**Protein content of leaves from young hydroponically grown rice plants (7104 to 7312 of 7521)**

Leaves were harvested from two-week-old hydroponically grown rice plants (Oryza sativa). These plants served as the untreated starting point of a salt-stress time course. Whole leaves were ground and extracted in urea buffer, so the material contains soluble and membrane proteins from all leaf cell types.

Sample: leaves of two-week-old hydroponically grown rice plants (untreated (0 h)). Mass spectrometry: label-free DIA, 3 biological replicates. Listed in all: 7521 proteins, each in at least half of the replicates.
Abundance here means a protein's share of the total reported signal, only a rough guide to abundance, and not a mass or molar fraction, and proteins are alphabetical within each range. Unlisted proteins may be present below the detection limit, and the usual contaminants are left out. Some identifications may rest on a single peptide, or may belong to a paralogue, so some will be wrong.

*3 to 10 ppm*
  Os01g0649000 Os01g0649000 protein [A2ZW03]
  Os06g0247900 Endoglucanase 16 [Q654U4]
  Os06g0588900 Membrane protein-like [A3BD55]
  Os11g0520500 Os11g0520500 protein [A0A0P0Y2Q1]

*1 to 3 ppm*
  ABCG34 ABC transporter G family member 34 [Q7PC80]
  ALD1 Aminotransferase ALD1 homolog [Q6VMN7]
  B7F1Y4 cDNA clone:002-156-B04, full insert sequence
  BURP12 BURP domain-containing protein 12 [Q6ZA27]
  COLD1 GPCR-type G protein COLD1 [Q7X7S8]
  CRK6 Cysteine-rich receptor-like protein kinase 6 [Q0D5R3]
  DAD1 Dolichyl-diphosphooligosaccharide--protein glycosyltransferase subunit DAD1 [Q0JDK9]
  DRB3 Double-stranded RNA-binding protein 3 [Q0DJA3]
  GLDH1 L-galactono-1,4-lactone dehydrogenase 1, mitochondrial [Q2RAP0]
  ITPK1 Inositol-tetrakisphosphate 1-kinase 1 [Q33BI9]
  KIN14K/KIN14C Kinesin-like protein KIN-14K [B9FL70]
  KIN14N Kinesin-like protein KIN-14N [A3BFT0]
  LEA14 Late embryogenesis abundant protein 14 [Q94JF2]
  LOC_Os03g22490 Heavy metal-associated domain containing protein, expressed [Q10LJ8]
  LOC_Os11g06910 Coiled-coil protein [Q0IUB2]
  LOC_Os11g09170 Expressed protein [B7EHD7]
  LOC_Os12g10940 Uncharacterized protein [Q2QW12]
  LOGL3 Probable cytokinin riboside 5'-monophosphate phosphoribohydrolase LOGL3 [Q8H7U8]
  LRR1 Leucine-rich repeat protein 1 [Q5VQP7]
  MRE11 Double-strand break repair protein MRE11 [Q7XQR9]
  MRS2-A Magnesium transporter MRS2-A, chloroplastic [Q9AUK4]
  MT1B Metallothionein-like protein 1B [Q10N03]
  MT4B Metallothionein-like protein 4B [Q2QNE8]
  NCED1 9-cis-epoxycarotenoid dioxygenase NCED1, chloroplastic [Q6YVJ0]
  NFYB8 Nuclear transcription factor Y subunit B-8 [Q75IZ7]
  OJ1148_D05.19 Zinc-binding protein [A0A0P0VNM3]
  OJ1165_F02.103 Hexosyltransferase [A0A5S6R7K3]
  Os01g0131300 Os01g0131300 protein [A0A0P0UXQ4]
  Os01g0131900 Os01g0131900 protein [A2ZNW9]
  Os01g0144000 Os01g0144000 protein [Q0JQR3]
  Os01g0179200 Os01g0179200 protein [Q0JQ67]
  Os01g0200400 Os01g0200400 protein [A0A979HKZ6]
  Os01g0209400 Os01g0209400 protein [A0A0P0UZH2]
  Os01g0246700 Os01g0246700 protein [Q0JP37]
  Os01g0311400 RING-type E3 ubiquitin transferase [A0A0P0V1S0]
  Os01g0583200 Os01g0583200 protein [A0A0P0V4H0]
  Os01g0600200 Serine/threonine-protein phosphatase 2A 55 kDa regulatory subunit B [A0A0P0V4X3]
  Os01g0620100 Os01g0620100 protein [Q0JL67]
  Os01g0666500 Cytochrome B561-like [A0A8J8XSB2]
  Os01g0681600 Os01g0681600 protein [A0A0P0V6L4]
  Os01g0696800 Os01g0696800 protein [A0A0N7KDK3]
  Os01g0796700 Os01g0796700 protein [A0A0N7KDW6]
  Os01g0835600 Os01g0835600 protein [A0A0P0VA28]
  Os01g0858500 Os01g0858500 protein [A0A0P0VAS2]
  Os01g0864500 Harpin inducing protein [A0A0P0VAN6]
  Os01g0869500 Os01g0869500 protein [Q5N945]
  Os01g0911000 Leucine zipper factor-like [A0A0P0VBZ0]
  Os02g0137500 Probable histone acetyltransferase HAC-like 1 [Q6YXY2]
  Os02g0198400 Os02g0198400 protein [A0A0P0VG47]
  Os02g0208600 Os02g0208600 protein [Q6H8E1]
  Os02g0275200 Fucosyltransferase [A0A0P0VHL1]
  Os02g0277600 NADPH:adrenodoxin oxidoreductase, mitochondrial [B9F502]
  Os02g0497500 Os02g0497500 protein [A0A0P0VJ93]
  Os02g0565100 Nucleoside diphosphate kinase [B9F0M1]
  Os02g0606000 Os02g0606000 protein [A3A8V5]
  Os02g0653400 Os02g0653400 protein [A0A5S6R7Q1]
  Os02g0684300 Os02g0684300 protein [A3AA67]
  Os02g0728600 Ribonucloprotein [Q0DXX3]
  Os02g0740500 Os02g0740500 protein [A0A8I3B1W9]
  Os02g0827600 Os02g0827600 protein [B9F4M8]
  Os02g0829900 Probable protein BRICK1 [Q84VA7]
  Os03g0125700 DET1- and DDB1-associated protein 1 [B9FAV2]
  Os03g0255400 Os03g0255400 protein [B9F6U4]
  Os03g0366200 Os03g0366200 protein [A0A0P0VYM9]
  Os03g0367101 Os03g0367101 protein [A3AIA4]
  Os03g0381200 F-actin-capping protein subunit beta [A0A0P0VYZ3]
  Os03g0425800 Os03g0425800 protein [B7EQF2]
  Os03g0432900 Os03g0432900 protein [B9F967]
  Os03g0441000 Os03g0441000 protein [A0A8J8XZG1]
  Os03g0610800 Serpin-ZXB [Q10GX0]
  Os03g0676400 Expressed protein [Q0DPN4]
  Os03g0698800 Zinc finger CCCH domain-containing protein 24 [Q10EL1]
  Os03g0724100 Cellular retinaldehyde-binding protein [Q0DP04]
  Os03g0728800 DEAD-box ATP-dependent RNA helicase 16 [Q6ATJ8]
  Os03g0822900 Os03g0822900 protein [B9F713]
  Os03g29910 Expressed protein [A0A0P0VYP2]
  Os04g0165600 Mitochondrial inner membrane protease subunit 2 [B9FDM2]
  Os04g0261400 OSJNBa0013A04.12 protein [Q0JEJ2]
  Os04g0379300 Os04g0379300 protein [A0A0P0W9H0]
  Os04g0432600 Os04g0432600 protein [B9FF93]
  Os04g0467100 Os04g0467100 protein [A0A0P0WBC6]
  Os04g0498800 Os04g0498800 protein [A0A0P0WBY5]
  Os04g0501800 Os04g0501800 protein [A3AVB4]
  Os04g0525000 OSJNBa0038O10.2 protein [A3AVP9]
  Os04g0528800 Os04g0528800 protein [A0A0P0WCP9]
  Os04g0560100 OSJNBa0084K11.4 protein [A0A0P0WDT6]
  Os04g0563801 Os04g0563801 protein [A0A0P0WDF1]
  Os04g0564700 Os04g0564700 protein [A0A0N7KJI5]
  Os04g0573900 Os04g0573900 protein [A0A0N7KJJ5]
  Os05g0154900 Os05g0154900 protein [Q0DKM3]
  Os05g0232200 Os05g0232200 protein [B9FNC8]
  Os05g0235800 DNA replication licensing factor MCM6 [Q6F353]
  Os05g0388400 Putative NAD kinase 3 [Q60E60]
  Os05g0474900 Os05g0474900 protein [A0A0N7KKY6]
  Os05g0577700 Os05g0577700 protein [A3BNI8]
  Os05g0594500 Os05g0594500 protein [A0A0P0WQR7]
  Os06g0119100 Os06g0119100 protein [A0A0P0WS51]
  Os06g0151100 Anthranilate N-hydroxycinnamoyl/benzoyltransferase [A0A5S6RBP3]
  Os06g0153900 Methyl chloride transferase [A0A0P0WSI2]
  Os06g0192100 Os06g0192100 protein [A0A0P0WU30]
  Os06g0317200 Os06g0317200 protein [A0A0N7KM05]
  Os06g0502900 ES2 protein [A0A0P0WWY1]
  Os06g0505400 Os06g0505400 protein [A0A0P0WXI6]
  Os06g0562700 ATP/GTP-binding protein-like [A0A0P0WY09]
  Os06g0600100 26S proteasome regulatory particle triple-A ATPase subunit6 [A0A0P0WYS6]
  Os06g0660700 E2 ubiquitin-conjugating enzyme [A3BEA2]
  Os06g0663200 Os06g0663200 protein [A3BEB7]
  Os06g0715400 Calcium-dependent protein kinase CPK1 adapter protein 2-like [A0A0N7KMQ8]
  Os07g0132150 Os07g0132150 protein [C7J4X3]
  Os07g0209800 Os07g0209800 protein [A0A0P0X3I8]
  Os07g0274800 Serine/threonine protein phosphatase 2A regulatory subunit [A0A0N7KN91]
  Os07g0493400/Os04g0576800 Polyprenal reductase 2 [Q7F0Q2]
  Os07g0570100 Os07g0570100 protein [Q7XIH3]
  Os07g0665700 Os07g0665700 protein [A0A0P0X9U5]
  Os07g0693700 Os07g0693700 protein [B9FV18]
  Os08g0110300 Os08g0110300 protein [A0A0P0XB18]
  Os08g0110700 Os08g0110700 protein [B9FYQ3]
  Os08g0136300 33-kDa secretory protein [A0A0P0XBH0]
  Os08g0155700 DNA-directed RNA polymerase [A0A0P0XC03]
  Os08g0187700 Os08g0187700 protein [A0A0P0XCK2]
  Os08g0343300 Os08g0343300 protein [A3BS58]
  Os08g0386300 Os08g0386300 protein [A0A0P0XF66]
  Os08g0518100 Os08g0518100 protein [A0A0P0XI47]
  Os08g0522500 chitinase [A3BUY9]
  Os08g0526700 Os08g0526700 protein [A0A0P0XI76]
  Os08g0536300 Os08g0536300 protein [A0A5S6RD20]
  Os08g0545700 Os08g0545700 protein [B9FYE9]
  Os09g0109600 Os09g0109600 protein [A3BW00]
  Os09g0266400 GPI inositol-deacylase [A0A0N7KQG3]
  Os09g0401600 Os09g0401600 protein [Q0J1X9]
  Os10g0146200 Os10g0146200 protein [A0A5S6R7V3]
  Os10g0170000 Os10g0170000 protein [A0A8J8YKG4]
  Os10g0439600 Os10g0439600 protein [C7J830]
  Os10g0470700 Os10g0470700 protein [A0A8J8Y0N8]
  Os10g0477800 Os10g0477800 protein [A0A8J8YNT1]
  Os10g0563400 Os10g0563400 protein [B9G711]
  Os11g0125500 Os11g0125500 protein [A0A8J8YJH6]
  Os11g0148700 Os11g0148700 protein [B9G9F1]
  Os11g0205500 Os11g0205500 protein [B9G9W3]
  Os11g0537300 Os11g0537300 protein [A0A0P0Y2Y1]
  Os11g0539200 Xyloglucan endotransglucosylase/hydrolase [A3CC13]
  Os12g0131100 Os12g0131100 protein [A0A8J8XDE9]
  Os12g0133700 protein-tyrosine-phosphatase [A0A8J8XCS5]
  Os12g0507200 Eukaryotic translation initiation factor 5A [A0A8J8YGI8]
  Os12g0516000 Os12g0516000 protein [A0A8J8XZG6]
  OSJNBb0081B07.18 DnaJ homolog subfamily protein [A3AP65]
  OsJ_01382 WRKY domain-containing protein [B9EVM3]
  OsJ_02347 Fe2OG dioxygenase domain-containing protein [A2ZUQ3]
  OsJ_02964 Homeobox domain-containing protein [A2ZWE9]
  OsJ_03198 MYB transcription factor [B9EZ30]
  OsJ_03502 HTH La-type RNA-binding domain-containing protein [A2ZXY8]
  OsJ_04066 RCC1-like domain-containing protein [B9EUE5]
  OsJ_04727 Uncharacterized protein [B9EWE4]
  OsJ_05016 Myb-like domain-containing protein [A3A272]
  OsJ_05488 BEACH domain-containing protein B [B9F362]
  OsJ_08472 PPIase cyclophilin-type domain-containing protein [B9F341]
  OsJ_08691 Protein TPLATE [A3AC72]
  OsJ_08979 Uncharacterized protein [A3ACY9]
  OsJ_09124 Uncharacterized protein [B9FAD6]
  OsJ_09540 USP domain-containing protein [B9FBI1]
  OsJ_10492 Uncharacterized protein [B9F7U7]
  OsJ_12273 PH domain-containing protein [A3ALV9]
  OsJ_12394 Uncharacterized protein [B9FB92]
  OsJ_12568 Inhibitor of growth protein N-terminal histone-binding domain-containing protein [A3AMP3]
  OsJ_13010 Exocyst component Exo84 C-terminal domain-containing protein [A3ANS7]
  OsJ_13371 Sec16 central conserved domain-containing protein [B9F7L6]
  OsJ_14858 Probable ATP-dependent RNA helicase spindle-E [A3AU03]
  OsJ_15420 Vacuolar ATPase assembly protein VMA22 [B9FG32]
  OsJ_15962 AT-hook motif nuclear-localized protein [A3AWW7]
  OsJ_16618 Transcription factor MYBS1 [A3AYL8]
  OsJ_16678 Glutathione peroxidase [B9FDD7]
  OsJ_19164 Carnosine N-methyltransferase [B9FL26]
  OsJ_21337 Reverse transcriptase domain-containing protein [B9FT92]
  OsJ_22393 C3H1-type domain-containing protein [B9FQI9]
  OsJ_23208 No apical meristem-associated C-terminal domain-containing protein [A0A8J8XCL3]
  OsJ_24237 Uncharacterized protein [A3BJQ8]
  OsJ_25372 Mediator complex subunit Med12 domain-containing protein [B9FUJ7]
  OsJ_29656 Uncharacterized protein [Q67IZ0]
  OsJ_29843 Myb-like domain-containing protein [B9G4A8]
  OsJ_31610 DWNN domain-containing protein [B9G5U8]
  OsJ_31879 Kinase [A0A0P0XVM1]
  OsJ_32560 60S ribosomal export protein NMD3 [A3C7K1]
  OsJ_33104 Sec1 family domain-containing protein MIP3 [B9G9L2]
  OsJ_35260 Sugar phosphate transporter domain-containing protein [A0A8J8YNL8]
  OsJ_36194 Uncharacterized protein [A0A8J8XBD9]
  OsJ_36516 Protein kinase domain-containing protein [A3CIG5]
  OsJ_36791 CRC domain-containing protein [A3CJ81]
  P0019E03.11-1 Os01g0680700 protein [A0A0P0V6N1]
  P0431A02.22 DUF6821 domain-containing protein [A0A0P0X3J7]
  P0434A03.122 Uncharacterized protein [Q8GVS1]
  P0435D08.39 Uncharacterized protein [Q6ERW1]
  P0543D10.17-1 Ripening regulated protein DDTFR18 [A0A0N7KQB1]
  P0577B11.125 Heat shock protein 40 [A3BPW5]
  P0711E10.36 Zinc inducible protein-like [A0A979HJL3]
  PNG1 Peptide-N(4)-(N-acetyl-beta-glucosaminyl)asparagine amidase [Q7F0R1]
  RF2b Transcription factor RF2b [Q6S4P4]
  RFC5 Replication factor C subunit 5 [Q852K3]
  RH1 NRR repressor homolog 1 [Q6L589]
  SGS3 Protein SUPPRESSOR OF GENE SILENCING 3 homolog [Q2QWE9]
  SPL11 E3 ubiquitin-protein ligase SPL11 [Q0IMG9]
  SWEET16 Bidirectional sugar transporter SWEET16 [Q10LN5]
  UGE-1 UDP-glucose 4-epimerase 1 [Q8LNZ3]
  WRKY51 WRKY transcription factor WRKY51 [Q0JEE2]
  WRKY62 WRKY transcription factor WRKY62 [Q6EPZ0]
  WRKY71 WRKY transcription factor WRKY71 [Q6QHD1]